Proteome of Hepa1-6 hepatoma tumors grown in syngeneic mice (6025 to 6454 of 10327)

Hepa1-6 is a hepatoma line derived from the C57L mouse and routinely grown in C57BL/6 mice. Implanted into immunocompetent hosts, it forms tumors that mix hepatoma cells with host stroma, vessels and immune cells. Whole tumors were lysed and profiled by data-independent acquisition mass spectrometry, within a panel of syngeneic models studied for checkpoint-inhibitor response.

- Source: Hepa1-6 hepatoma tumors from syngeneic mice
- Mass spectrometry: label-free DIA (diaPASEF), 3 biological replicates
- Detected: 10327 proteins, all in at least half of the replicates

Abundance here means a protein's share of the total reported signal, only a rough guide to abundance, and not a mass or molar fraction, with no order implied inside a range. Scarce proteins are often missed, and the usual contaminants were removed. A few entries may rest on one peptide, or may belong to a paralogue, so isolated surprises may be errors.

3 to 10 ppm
Symbol	Accession	Protein name
Aar2	Q9D2V5	Protein AAR2 homolog
Abca6	Q8K441	ATP-binding cassette sub-family A member 6
Abhd17b	Q7M759	Alpha/beta hydrolase domain-containing protein 17B
Abl1	P00520	Tyrosine-protein kinase ABL1
Acbd6	Q9D061	Acyl-CoA-binding domain-containing protein 6
Actr6	Q9D864	Actin-related protein 6
Actr8	Q8R2S9	Actin-related protein 8
Acvr1	P37172	Activin receptor type-1
Adap2	Q8R2V5	Arf-GAP with dual PH domain-containing protein 2
Adcy5	P84309	Adenylate cyclase type 5
Aen	Q9CZI9	Apoptosis-enhancing nuclease
Afg1l	Q3V384	AFG1-like ATPase
Agtpbp1	Q641K1	Cytosolic carboxypeptidase 1
Agtrap	Q9WVK0	Type-1 angiotensin II receptor-associated protein
Ak6	Q8VCP8	Adenylate kinase isoenzyme 6
Akap12	Q9WTQ5	A-kinase anchor protein 12
Akap9	Q70FJ1	A-kinase anchor protein 9
Aldh4a1	Q8CHT0	Delta-1-pyrroline-5-carboxylate dehydrogenase, mitochondrial
Amot	Q8VHG2	Angiomotin
Anapc10	Q8K2H6	Anaphase-promoting complex subunit 10
Anapc16	Q9CPV2	Anaphase-promoting complex subunit 16
Angptl2	Q9R045	Angiopoietin-related protein 2
Anxa9	Q9JHQ0	Annexin A9
Ap4b1	Q9WV76	AP-4 complex subunit beta-1
Ap4e1	Q80V94	AP-4 complex subunit epsilon-1
Apoc2	Q05020	Apolipoprotein C-II
Apod	P51910	Apolipoprotein D
Arhgap10	Q6Y5D8	Rho GTPase-activating protein 10
Arhgef10	Q8C033	Rho guanine nucleotide exchange factor 10
Arhgef40	Q3UPH7	Rho guanine nucleotide exchange factor 40
Asah2	Q9JHE3	Neutral ceramidase
Asb3	Q9WV72	Ankyrin repeat and SOCS box protein 3
Asb6	Q91ZU1	Ankyrin repeat and SOCS box protein 6
Aspm	Q8CJ27	Abnormal spindle-like microcephaly-associated protein homolog
Atf2	P16951	Cyclic AMP-dependent transcription factor ATF-2
Atf7	Q8R0S1	Cyclic AMP-dependent transcription factor ATF-7
Atg2b	Q80XK6	Autophagy-related protein 2 homolog B
Atg4d	Q8BGV9	Cysteine protease ATG4D
Atp6v0c	P63082	V-type proton ATPase 16 kDa proteolipid subunit c
Atxn1	P54254	Ataxin-1
Atxn1l	P0C7T6	Ataxin-1-like
B4galt3	Q91YY2	Beta-1,4-galactosyltransferase 3
B4gat1	Q8BWP8	Beta-1,4-glucuronyltransferase 1
Baiap2l2	Q80Y61	BAR/IMD domain-containing adapter protein 2-like 2
Bcr	Q6PAJ1	Breakpoint cluster region protein
Bhlhe41	Q99PV5	Class E basic helix-loop-helix protein 41
Bin2	D3Z6Q9	Bridging integrator 2
Bloc1s3	Q5U5M8	Biogenesis of lysosome-related organelles complex 1 subunit 3
Brd1	G5E8P1	Bromodomain-containing protein 1
Bsdc1	Q80Y55	BSD domain-containing protein 1
Btk	P35991	Tyrosine-protein kinase BTK
Cblb	Q3TTA7	E3 ubiquitin-protein ligase CBL-B
Cblc	Q80XL1	E3 ubiquitin-protein ligase CBL-C
Cbx8	Q9QXV1	Chromobox protein homolog 8
Ccdc88b	Q4QRL3	Coiled-coil domain-containing protein 88B
Ccl8	Q9Z121	C-C motif chemokine 8
Ccnb1	P24860	G2/mitotic-specific cyclin-B1
Ccnd1	P25322	G1/S-specific cyclin-D1
Ccr1	P51675	C-C chemokine receptor type 1
Cdan1	Q8CC12	Codanin-1
Cdh11	P55288	Cadherin-11
Cdk5rap1	Q8BTW8	Mitochondrial tRNA methylthiotransferase CDK5RAP1
Cebpzos	Q8BTE5	Protein CEBPZOS
Celf2	Q9Z0H4	CUGBP Elav-like family member 2
Cenpb	P27790	Major centromere autoantigen B
Cenpk	Q9ESN5	Centromere protein K
Cetn1	P41209	Centrin-1
Chek1	O35280	Serine/threonine-protein kinase Chk1
Chek2	Q9Z265	Serine/threonine-protein kinase Chk2
Chpf	Q6IQX7	Chondroitin sulfate synthase 2
Clcn5	Q9WVD4	H(+)/Cl(-) exchange transporter 5
Clec12a	Q504P2	C-type lectin domain family 12 member A
Cmtm4	Q8CJ61	CKLF-like MARVEL transmembrane domain-containing protein 4
Cnep1r1	Q3UJ81	Nuclear envelope phosphatase-regulatory subunit 1
Cnpy3	Q9DAU1	Protein canopy homolog 3
Col10a1	Q05306	Collagen alpha-1(X) chain
Cox7a1	P56392	Cytochrome c oxidase subunit 7A1, mitochondrial
Cps1	Q8C196	Carbamoyl-phosphate synthase [ammonia], mitochondrial
Cpxm1	Q9Z100	Probable carboxypeptidase X1
Creld1	Q91XD7	Protein disulfide isomerase Creld1
Cryzl2	Q3UNZ8	Quinone oxidoreductase-like protein 2
Ctif	Q6PEE2	CBP80/20-dependent translation initiation factor
Ctnna2	Q61301	Catenin alpha-2
Cyb561a3	Q6P1H1	Lysosomal membrane ascorbate-dependent ferrireductase CYB561A3
Cyp1b1	Q64429	Cytochrome P450 1B1
Cyp4v2	Q9DBW0	Cytochrome P450 4V2
Dcbld2	Q91ZV3	Discoidin, CUB and LCCL domain-containing protein 2
Ddx55	Q6ZPL9	ATP-dependent RNA helicase DDX55
Deup1	Q7M6Y5	Deuterosome assembly protein 1
Dis3l	Q8C0S1	DIS3-like exonuclease 1
Dnajc14	Q921R4	DnaJ homolog subfamily C member 14
Dnajc16	Q80TN4	DnaJ homolog subfamily C member 16
Dnal4	Q9DCM4	Dynein axonemal light chain 4
Dnttip2	Q8R2M2	Deoxynucleotidyltransferase terminal-interacting protein 2
Dock11	A2AF47	Dedicator of cytokinesis protein 11
Dock6	Q8VDR9	Dedicator of cytokinesis protein 6
Dph6	Q9CQ28	Diphthine--ammonia ligase
Dpt	Q9QZZ6	Dermatopontin
Drosha	Q5HZJ0	Ribonuclease 3
DSCC1	Q14AI0	Sister chromatid cohesion protein DCC1
Dtd2	Q8BHA3	D-aminoacyl-tRNA deacylase 2
Dusp4	Q8BFV3	Dual specificity protein phosphatase 4
Dxo	O70348	Decapping and exoribonuclease protein
Ecd	Q9CS74	Protein ecdysoneless homolog
Echdc3	Q9D7J9	Enoyl-CoA hydratase domain-containing protein 3, mitochondrial
Eef1akmt4-Ece2	P0DPD9	EEF1AKMT4-ECE2 readthrough transcript protein
Efnb1	P52795	Ephrin-B1
Eloa	Q8CB77	Elongin-A
Engase	Q8BX80	Cytosolic endo-beta-N-acetylglucosaminidase
Eno2	P17183	Gamma-enolase
Enpp1	P06802	Ectonucleotide pyrophosphatase/phosphodiesterase family member 1
Entpd7	Q3TCT4	Ectonucleoside triphosphate diphosphohydrolase 7
Ephb2	P54763	Ephrin type-B receptor 2
Exd2	Q8VEG4	Exonuclease 3'-5' domain-containing protein 2
Ext1	P97464	Exostosin-1
Ezh2	Q61188	Histone-lysine N-methyltransferase EZH2
Fam185a	Q7TPD2	Protein FAM185A
Fam234a	Q8C0Z1	Protein FAM234A
Fau	P62862	Ubiquitin-like FUBI-ribosomal protein eS30 fusion protein
Fbxl4	Q8BH70	F-box/LRR-repeat protein 4
Fbxo5	Q7TSG3	F-box only protein 5
Ferry3	Q91YN0	FERRY endosomal RAB5 effector complex subunit 3
Fes	P16879	Tyrosine-protein kinase Fes/Fps
Fgd6	Q69ZL1	FYVE, RhoGEF and PH domain-containing protein 6
Fggy	A2AJL3	FGGY carbohydrate kinase domain-containing protein
Fgl2	P12804	Fibroleukin
Flt1	P35969	Vascular endothelial growth factor receptor 1
Foxj3	Q8BUR3	Forkhead box protein J3
Foxp1	P58462	Forkhead box protein P1
Fras1	Q80T14	Extracellular matrix organizing protein FRAS1
Gab1	Q9QYY0	GRB2-associated-binding protein 1
Gabpb2	P81069	GA-binding protein subunit beta-2
Galnt4	O08832	Polypeptide N-acetylgalactosaminyltransferase 4
Garnl3	Q3V0G7	GTPase-activating Rap/Ran-GAP domain-like protein 3
Gba2	Q69ZF3	Non-lysosomal glucosylceramidase
Gemin2	Q9CQQ4	Gem-associated protein 2
Gemin8	Q8BHE1	Gem-associated protein 8
Ghdc	Q99J23	GH3 domain-containing protein
Gimap9	G3X987	GTPase IMAP family member 9
Glrx2	Q923X4	Glutaredoxin-2, mitochondrial
Gon7	P0C8B4	EKC/KEOPS complex subunit GON7
Gpat4	Q8K2C8	Glycerol-3-phosphate acyltransferase 4
Gpatch8	A2A6A1	G patch domain-containing protein 8
Gpr108	Q91WD0	Protein GPR108
Gprc5b	Q923Z0	G-protein coupled receptor family C group 5 member B
Grtp1	Q9D3N8	Growth hormone-regulated TBC protein 1
Gstt1	Q64471	Glutathione S-transferase theta-1
Gucy1b1	O54865	Guanylate cyclase soluble subunit beta-1
Guf1	Q8C3X4	Translation factor Guf1, mitochondrial
Gxylt1	Q3UHH8	Glucoside xylosyltransferase 1
Haus1	Q8BHX1	HAUS augmin-like complex subunit 1
Haus3	Q8QZX2	HAUS augmin-like complex subunit 3
Haus4	Q8BFT2	HAUS augmin-like complex subunit 4
Hemk1	Q921L7	MTRF1L release factor glutamine methyltransferase
Herc2	Q4U2R1	E3 ubiquitin-protein ligase HERC2
Hif1an	Q8BLR9	Hypoxia-inducible factor 1-alpha inhibitor
Hipk2	Q9QZR5	Homeodomain-interacting protein kinase 2
Hmcn1	D3YXG0	Hemicentin-1
Hmg20b	Q9Z104	SWI/SNF-related matrix-associated actin-dependent regulator of chromatin subfamily E member 1-related
Hps5	P59438	BLOC-2 complex member HPS5
Hsf1	P38532	Heat shock factor protein 1
Hspa1l	P16627	Heat shock 70 kDa protein 1-like
Hycc1	Q6P9N1	Hyccin
Ifngr1	P15261	Interferon gamma receptor 1
Il1rl1	P14719	Interleukin-1 receptor-like 1
Il33	Q8BVZ5	Interleukin-33
Ino80	Q6ZPV2	Chromatin-remodeling ATPase INO80
Ints15	Q8BGA7	Integrator complex subunit 15
Irf9	Q61179	Interferon regulatory factor 9
Itih5	Q8BJD1	Inter-alpha-trypsin inhibitor heavy chain H5
Jmjd1c	Q69ZK6	Probable JmjC domain-containing histone demethylation protein 2C
Kat2a	Q9JHD2	Histone acetyltransferase KAT2A
Kat5	Q8CHK4	Histone acetyltransferase KAT5
Kgd4	Q9CQX8	Alpha-ketoglutarate dehydrogenase component 4
Khdc1a/Khdc1c	Q3UWR2	KH homology domain-containing protein 1A
Khnyn	Q80U38	Protein KHNYN
Kif15	Q6P9L6	Kinesin-like protein KIF15
Kif1b	Q60575	Kinesin-like protein KIF1B
Kif22	Q3V300	Kinesin-like protein KIF22
Kif23	E9Q5G3	Kinesin-like protein KIF23
Klf3	Q60980	Krueppel-like factor 3
Kri1	Q8VDQ9	Protein KRI1 homolog
Leng8	Q8CBY3	Leukocyte receptor cluster member 8 homolog
Lifr	P42703	Leukemia inhibitory factor receptor
Lpin1	Q91ZP3	Phosphatidate phosphatase LPIN1
Lpxn	Q99N69	Leupaxin
Lrrc45	Q8CIM1	Leucine-rich repeat-containing protein 45
Lsr	Q99KG5	Lipolysis-stimulated lipoprotein receptor
Macir	Q8VEB3	Macrophage immunometabolism regulator
Maco1	Q7TQE6	Macoilin
Magi1	Q6RHR9	Membrane-associated guanylate kinase, WW and PDZ domain-containing protein 1
Map7d3	A2AEY4	MAP7 domain-containing protein 3
Mapk7	Q9WVS8	Mitogen-activated protein kinase 7
Mapk8	Q91Y86	Mitogen-activated protein kinase 8
Marf1	Q8BJ34	Meiosis regulator and mRNA stability factor 1
Marveld1	Q7TQJ1	MARVEL domain-containing protein 1
Mast2	Q60592	Microtubule-associated serine/threonine-protein kinase 2
Matcap1	Q810A5	Microtubule-associated tyrosine carboxypeptidase 1
Mb	P04247	Myoglobin
Mboat1	Q8BH98	Membrane-bound glycerophospholipid O-acyltransferase 1
Mcur1	Q9CXD6	Mitochondrial calcium uniporter regulator 1
Med10	Q9CXU0	Mediator of RNA polymerase II transcription subunit 10
Med22	Q62276	Mediator of RNA polymerase II transcription subunit 22
Med4	Q9CQA5	Mediator of RNA polymerase II transcription subunit 4
Med7	Q9CZB6	Mediator of RNA polymerase II transcription subunit 7
Med9	Q8VCS6	Mediator of RNA polymerase II transcription subunit 9
Mef2a	Q60929	Myocyte-specific enhancer factor 2A
Melk	Q61846	Maternal embryonic leucine zipper kinase
Mest	Q07646	Mesoderm-specific transcript protein
Mfsd6	Q8CBH5	Major facilitator superfamily domain-containing protein 6
Mgat5	Q8R4G6	Alpha-1,6-mannosylglycoprotein 6-beta-N-acetylglucosaminyltransferase A
Mkrn1	Q9QXP6	E3 ubiquitin-protein ligase makorin-1
Mkrn2	Q9ERV1	E3 ubiquitin-protein ligase makorin-2
Mmp3	P28862	Stromelysin-1
Mmp9	P41245	Matrix metalloproteinase-9
Mpv17	P19258	Mitochondrial inner membrane protein Mpv17
Mrpl42	Q9CPV3	Large ribosomal subunit protein mL42
Mrpl54	Q9CPW3	Large ribosomal subunit protein mL54
Mtm1	Q9Z2C5	Myotubularin
Myom1	Q62234	Myomesin-1
Nab1	Q61122	NGFI-A-binding protein 1
Nagpa	Q8BJ48	N-acetylglucosamine-1-phosphodiester alpha-N-acetylglucosaminidase
Naprt	Q8CC86	Nicotinate phosphoribosyltransferase
Natd1	Q9DBW3	Protein NATD1
Ncoa6	Q9JL19	Nuclear receptor coactivator 6
Ndfip1	Q8R0W6	NEDD4 family-interacting protein 1
Nfam1	Q8R4V1	NFAT activation molecule 1
Nol7	Q9D7Z3	U3 small nucleolar RNA-associated protein NOL7
Nop53	Q8BK35	Ribosome biogenesis protein NOP53
Nr2f2	P43135	COUP transcription factor 2
Nrbf2	Q8VCQ3	Nuclear receptor-binding factor 2
Nsmce1	Q9D720	Non-structural maintenance of chromosomes element 1 homolog
Nsun6	Q7TS68	tRNA (cytosine(72)-C(5))-methyltransferase NSUN6
Nup42	Q8CIC2	Nucleoporin NUP42
Ocrl	Q6NVF0	Inositol polyphosphate 5-phosphatase OCRL
Onecut1/Onecut2/Onecut3	O08755	Hepatocyte nuclear factor 6
Osbp2	Q5QNQ6	Oxysterol-binding protein 2
Ostm1	Q8BGT0	Osteopetrosis-associated transmembrane protein 1
Otud6a	Q6IE21	OTU domain-containing protein 6A
Otud7b	B2RUR8	OTU domain-containing protein 7B
P01674	P01674	Ig kappa chain V-III region PC 2154
P01786	P01786	Ig heavy chain V region MOPC 47A
Palm3	A2TJV2	Paralemmin-3
Pals1	Q9JLB2	Protein PALS1
Pamr1	Q8BU25	Inactive serine protease PAMR1
Parp10	Q8CIE4	Protein mono-ADP-ribosyltransferase PARP10
Parvg	Q9ERD8	Gamma-parvin
Patz1	Q5NBY9	POZ (BTB) and AT hook-containing zinc finger 1
Pbx2	O35984	Pre-B-cell leukemia transcription factor 2
Pbxip1	Q3TVI8	Pre-B-cell leukemia transcription factor-interacting protein 1
Pcdhb14	Q6PB90	Protocadherin beta-14
Pde4dip	Q80YT7	Myomegalin
Pdf	S4R2K0	Peptide deformylase, mitochondrial
Pdk4	O70571	[Pyruvate dehydrogenase (acetyl-transferring)] kinase isozyme 4, mitochondrial
Pdlim4	P70271	PDZ and LIM domain protein 4
Pex10	B1AUE5	Peroxisome biogenesis factor 10
Pex11g	Q6P6M5	Peroxisomal membrane protein 11C
Pex19	Q8VCI5	Peroxisomal biogenesis factor 19
Pex26	Q8BGI5	Peroxisome assembly protein 26
Phc3	Q8CHP6	Polyhomeotic-like protein 3
Phkb	Q7TSH2	Phosphorylase b kinase regulatory subunit beta
Phpt1	Q9DAK9	14 kDa phosphohistidine phosphatase
Pias1	O88907	E3 SUMO-protein ligase PIAS1
Pik3ap1	Q9EQ32	Phosphoinositide 3-kinase adapter protein 1
Pkp4	Q68FH0	Plakophilin-4
Plcd3	Q8K2J0	1-phosphatidylinositol 4,5-bisphosphate phosphodiesterase delta-3
Pld1	Q9Z280	Phospholipase D1
Plekha6	Q7TQG1	Pleckstrin homology domain-containing family A member 6
Plekhh3	Q8VCE9	Pleckstrin homology domain-containing family H member 3
Plpp6	Q9D4F2	Polyisoprenoid diphosphate/phosphate phosphohydrolase PLPP6
Plxnb1	Q8CJH3	Plexin-B1
Poglut1	Q8BYB9	Protein O-glucosyltransferase 1
Polr3k	Q9CQZ7	DNA-directed RNA polymerase III subunit RPC10
Pomp	Q9CQT5	Proteasome maturation protein
Prg3	Q9JL95	Proteoglycan 3
Prkar2b	P31324	cAMP-dependent protein kinase type II-beta regulatory subunit
Prkcb	P68404	Protein kinase C beta type
Prmt6	Q6NZB1	Protein arginine N-methyltransferase 6
Prnp	P04925	Major prion protein
Prom1	O54990	Prominin-1
Prr14	Q7TPN9	Proline-rich protein 14
Prrc2b	Q7TPM1	Protein PRRC2B
Ptgis	O35074	Prostacyclin synthase
Pus7l	Q8CE46	Pseudouridylate synthase PUS7L
Pxmp4	Q9JJW0	Peroxisomal membrane protein 4
Q3TQI7	Q3TQI7	Splicing factor C9orf78 homolog
Q5XFZ0	Q5XFZ0	UPF0711 protein C18orf21 homolog
Qser1	A0A338P6K9	Glutamine and serine-rich protein 1
Rab29	Q91YQ1	Ras-related protein Rab-7L1
Racgap1	Q9WVM1	Rac GTPase-activating protein 1
Rad52	P43352	DNA repair protein RAD52 homolog
Ralgps2	Q9ERD6	Ras-specific guanine nucleotide-releasing factor RalGPS2
Rbl1	Q64701	Retinoblastoma-like protein 1
Rbm45	Q8BHN5	RNA-binding protein 45
Rbms3	Q8BWL5	RNA-binding motif, single-stranded-interacting protein 3
Rbmx2	Q8R0F5	RNA-binding motif protein, X-linked 2
Rdh14	Q9ERI6	Retinol dehydrogenase 14
Reep3	Q99KK1	Receptor expression-enhancing protein 3
Retsat	Q64FW2	All-trans-retinol 13,14-reductase
Rgs10	Q9CQE5	Regulator of G-protein signaling 10
Rhd	Q8CF94	Blood group Rh(D) polypeptide
Rilpl1	Q9JJC6	RILP-like protein 1
Riox1	Q9JJF3	Ribosomal oxygenase 1
Rlig1	Q8BHN7	RNA ligase 1
Rnf25	Q9QZR0	E3 ubiquitin-protein ligase RNF25
Rnft1	Q9DCN7	E3 ubiquitin-protein ligase RNFT1
Rpf1	Q7TND5	Ribosome production factor 1
Rpl37	Q9D823	Large ribosomal subunit protein eL37
Rps19bp1	Q8C6B9	Active regulator of SIRT1
Rrp7a	Q9D1C9	Ribosomal RNA-processing protein 7 homolog A
Rspry1	Q8BVR6	RING finger and SPRY domain-containing protein 1
Rxrb	P28704	Retinoic acid receptor RXR-beta
S1pr1	O08530	Sphingosine 1-phosphate receptor 1
Sardh	Q99LB7	Sarcosine dehydrogenase, mitochondrial
Sash3	Q8K352	SAM and SH3 domain-containing protein 3
Sc5d	O88822	Lathosterol oxidase
Sdhaf2	Q8C6I2	Succinate dehydrogenase assembly factor 2, mitochondrial
Sec14l2	Q99J08	SEC14-like protein 2
Selenok	Q9JLJ1	Selenoprotein K
Selenoo	Q9DBC0	Protein adenylyltransferase SelO, mitochondrial
Selenop	P70274	Selenoprotein P
Sema3b	Q62177	Semaphorin-3B
Sema4b	Q62179	Semaphorin-4B
Serpinb2	P12388	Plasminogen activator inhibitor 2, macrophage
Serpinb5	P70124	Serpin B5
Setd6	Q9CWY3	N-lysine methyltransferase SETD6
Sfswap	Q3USH5	Splicing factor, suppressor of white-apricot homolog
Sgpp1	Q9JI99	Sphingosine-1-phosphate phosphatase 1
Shfl	Q8CAK3	Shiftless antiviral inhibitor of ribosomal frameshifting protein homolog
Sik2	Q8CFH6	Serine/threonine-protein kinase SIK2
Slc16a10	Q3U9N9	Monocarboxylate transporter 10
Slc25a16	Q8C0K5	Solute carrier family 25 member 16
Slc26a11	Q80ZD3	Sodium-independent sulfate anion transporter
Slc35b1	P97858	Solute carrier family 35 member B1
Slc39a10	Q6P5F6	Zinc transporter ZIP10
Slc49a4	Q8BFQ6	Solute carrier family 49 member 4
Slco2a1	Q9EPT5	Solute carrier organic anion transporter family member 2A1
Slit2	Q9R1B9	Slit homolog 2 protein
Smim12	Q78RX3	Small integral membrane protein 12
Smndc1	Q8BGT7	Survival of motor neuron-related-splicing factor 30
Smpdl3b	P58242	Acid sphingomyelinase-like phosphodiesterase 3b
Smurf2	A2A5Z6	E3 ubiquitin-protein ligase SMURF2
Snrk	Q8VDU5	SNF-related serine/threonine-protein kinase
Snx16	Q8C080	Sorting nexin-16
Soat1	Q61263	Sterol O-acyltransferase 1
Sparcl1	P70663	SPARC-like protein 1
Spen	Q62504	Msx2-interacting protein
Sphk1	Q8CI15	Sphingosine kinase 1
Spindoc	Q05AH6	Spindlin interactor and repressor of chromatin-binding protein
Spty2d1	Q68FG3	Protein SPT2 homolog
Srpx2	Q8R054	Sushi repeat-containing protein SRPX2
St3gal2	Q11204	CMP-N-acetylneuraminate-beta-galactosamide-alpha-2,3-sialyltransferase 2
Stard3	Q61542	StAR-related lipid transfer protein 3
Stk11	Q9WTK7	Serine/threonine-protein kinase STK11
Strada	Q3UUJ4	STE20-related kinase adapter protein alpha
Stx16	Q8BVI5	Syntaxin-16
Sult1a1	P52840	Sulfotransferase 1A1
Susd2	Q9DBX3	Sushi domain-containing protein 2
Taf6l	Q8R2K4	TAF6-like RNA polymerase II p300/CBP-associated factor-associated factor 65 kDa subunit 6L
Tbpl1	P62340	TATA box-binding protein-like 1
Tdp1	Q8BJ37	Tyrosyl-DNA phosphodiesterase 1
Tdp2	Q9JJX7	Tyrosyl-DNA phosphodiesterase 2
Tead1	P30051	Transcriptional enhancer factor TEF-1
Terf2ip	Q91VL8	Telomeric repeat-binding factor 2-interacting protein 1
Tex101	Q9JMI7	Testis-expressed protein 101
Tex30	Q3TUU5	Testis-expressed protein 30
Tfe3	Q64092	Transcription factor E3
Thap11	Q9JJD0	THAP domain-containing protein 11
Thnsl1	Q8BH55	Threonine synthase-like 1
Timp1	P12032	Metalloproteinase inhibitor 1
Tle5	P63002	TLE family member 5
Tlk2	O55047	Serine/threonine-protein kinase tousled-like 2
Tm7sf3	Q9CRG1	Transmembrane 7 superfamily member 3
Tmem104	Q3TB48	Transmembrane protein 104
Tmem123	Q91Z22	Porimin
Tmem69	Q3KQJ0	Transmembrane protein 69
Tmtc4	Q8BG19	Protein O-mannosyl-transferase TMTC4
Tnni1	Q9WUZ5	Troponin I, slow skeletal muscle
Tns2	Q8CGB6	Tensin-2
Traf4	Q61382	TNF receptor-associated factor 4
Traf7	Q922B6	E3 ubiquitin-protein ligase TRAF7
Trappc10	Q3TLI0	Trafficking protein particle complex subunit 10
Trarg1	Q8C838	Trafficking regulator of GLUT4 1
Trps1	Q925H1	Zinc finger transcription factor Trps1
Tsen54	Q8C2A2	tRNA-splicing endonuclease subunit Sen54
Tspan6	O70401	Tetraspanin-6
Tstd3	Q9D0B5	Thiosulfate sulfurtransferase/rhodanese-like domain-containing protein 3
Ttc28	Q80XJ3	Tetratricopeptide repeat protein 28
Ttc33	Q9D6K7	Tetratricopeptide repeat protein 33
Ttc7b	E9Q6P5	Tetratricopeptide repeat protein 7B
Ttk	P35761	Dual specificity protein kinase TTK
Tubgcp6	G5E8P0	Gamma-tubulin complex component 6
Txndc11	Q8K2W3	Thioredoxin domain-containing protein 11
Txndc15	Q6P6J9	Thioredoxin domain-containing protein 15
Txnrd3	Q99MD6	Thioredoxin reductase 3
Tyw5	A2RSX7	tRNA wybutosine-synthesizing protein 5
Uaca	Q8CGB3	Uveal autoantigen with coiled-coil domains and ankyrin repeats
Ubap1	Q8BH48	Ubiquitin-associated protein 1
Ubash3b	Q8BGG7	Ubiquitin-associated and SH3 domain-containing protein B
Ube2l6	Q9QZU9	Ubiquitin/ISG15-conjugating enzyme E2 L6
Ube2s	Q921J4	Ubiquitin-conjugating enzyme E2 S
Ubr3	Q5U430	E3 ubiquitin-protein ligase UBR3
Ubr7	Q8BU04	Putative E3 ubiquitin-protein ligase UBR7
Ubtd2	Q6PGH0	Ubiquitin domain-containing protein 2
Ugt1a6	Q64435	UDP-glucuronosyltransferase 1A6
Upp2	Q8CGR7	Uridine phosphorylase 2
Usp38	Q8BW70	Ubiquitin carboxyl-terminal hydrolase 38
Usp53	P15975	Ubiquitin carboxyl-terminal hydrolase 53
Uvrag	Q8K245	UV radiation resistance-associated protein
Vamp4	O70480	Vesicle-associated membrane protein 4
Vcan	Q62059	Versican core protein
Vcpkmt	Q8C436	Protein N-lysine methyltransferase METTL21D
Vma12	Q5SYH2	Vacuolar ATPase assembly protein VMA12
Vwf	Q8CIZ8	von Willebrand factor
Wwox	Q91WL8	WW domain-containing oxidoreductase
Xrcc4	Q924T3	DNA repair protein XRCC4
Zbtb7b	Q64321	Zinc finger and BTB domain-containing protein 7B
Zc3h12c	Q5DTV4	Probable ribonuclease ZC3H12C
Zcchc2	Q69ZB8	Zinc finger CCHC domain-containing protein 2
Zdhhc17	Q80TN5	Palmitoyltransferase ZDHHC17
Zdhhc20	Q5Y5T1	Palmitoyltransferase ZDHHC20
Zfand1	Q8BFR6	AN1-type zinc finger protein 1
Zfp292	Q9Z2U2	Zinc finger protein 292
Zfp36l2	P23949	mRNA decay activator protein ZFP36L2
Zfyve16	Q80U44	Zinc finger FYVE domain-containing protein 16
Zmat2	Q9CPW7	Zinc finger matrin-type protein 2
Zmynd11	Q8R5C8	Zinc finger MYND domain-containing protein 11
Znf414	Q9DCK4	Zinc finger protein 414
Znhit6	Q3UFB2	Box C/D snoRNA protein 1
Zwilch	Q8R060	Protein zwilch homolog